KLC1 – Kinesin light chain, Gallus gallus

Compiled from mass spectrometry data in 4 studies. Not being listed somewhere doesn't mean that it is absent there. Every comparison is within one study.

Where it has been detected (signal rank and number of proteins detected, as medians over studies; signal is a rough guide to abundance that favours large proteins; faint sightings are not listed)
- brain — no. 300 of 6300 (1 study)
- chondrogenic micromass culture — no. 830 of 5900 (1 study)
- bursa of Fabricius (Gallus gallus with Reticuloendotheliosis virus) — no. 2000 of 5600 (1 study)
- DT40 cells — no. 3100 of 6100 (1 study)

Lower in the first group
- chondrogenic micromass cultures from chicken embryonic limb bud chondroprogenitor cells | day 15 vs day 1 of chondrogenic culture | 1.6× (n=3)
- chondrogenic micromass cultures from chicken embryonic limb bud chondroprogenitor cells | day 6 vs day 1 of chondrogenic culture | 2.2× (n=3)